Ifit1bl (Interferon-induced protein with tetratricopeptide repeats 1B-like) in Rattus norvegicus

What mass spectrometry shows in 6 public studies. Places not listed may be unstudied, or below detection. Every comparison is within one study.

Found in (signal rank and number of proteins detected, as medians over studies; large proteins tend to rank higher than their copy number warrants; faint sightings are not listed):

blood; #780 of 1400 (1 study)
right atrium; #2900 of 5700 (1 study)
left atrium; #2900 of 5600 (1 study)
right ventricle; #3300 of 5300 (1 study)
left ventricle; #3800 of 5400 (1 study)
heart; #4500 of 6700 (1 study)

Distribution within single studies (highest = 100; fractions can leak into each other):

right atrium 100, left atrium 85, right ventricle 57, left ventricle 33

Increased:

4 h after 13.5 min ischemia-reperfusion vs early time point, without preconditioning [left ventricular myocardium of adult male Sprague-Dawley rats]: 1.5× (n=8)
3 h after oleic acid vs before treatment [lung tissue of rats]: 4.1× (n=3)
cryoapplication spinal cord injury site vs intact (15 h) [spinal cord of adult Sprague-Dawley rats]: 2.1× (n=2)

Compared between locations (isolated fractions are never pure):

left atrium vs left ventricle [heart tissue of rats]: 2.4× higher (n=3)